ZMO0036 DUF1491 family protein, Zymomonas mobilis [Q5NRJ4]

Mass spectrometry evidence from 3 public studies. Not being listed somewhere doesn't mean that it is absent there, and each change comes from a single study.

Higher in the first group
oxygen exposure for 30 min vs anaerobic time zero [Zymomonas mobilis ZM4 cultures in minimal glucose medium]: 1.7x (n=3)
oxygen exposure for 60 min vs anaerobic time zero [Zymomonas mobilis ZM4 cultures in minimal glucose medium]: 2x (n=3)
oxygen exposure for 120 min vs anaerobic time zero [Zymomonas mobilis ZM4 cultures in minimal glucose medium]: 2.1x (n=3)
6 h vs first sample during ammonium-limited shift to N2 fixation [anaerobic minimal-medium cultures of Zymomonas mobilis ZM4 grown on glucose]: 1.7x (n=3)

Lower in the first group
cellobiose-adapted growth vs glucose growth [cell pellets of Zymomonas mobilis ZM4 expressing Caulobacter crescentus glycosyl hydrolase GH3]: 1.5x (n=3)
sucrose-adapted growth vs glucose growth [cell pellets of Zymomonas mobilis ZM4 expressing Caulobacter crescentus glycosyl hydrolase GH3]: 1.5x (n=3)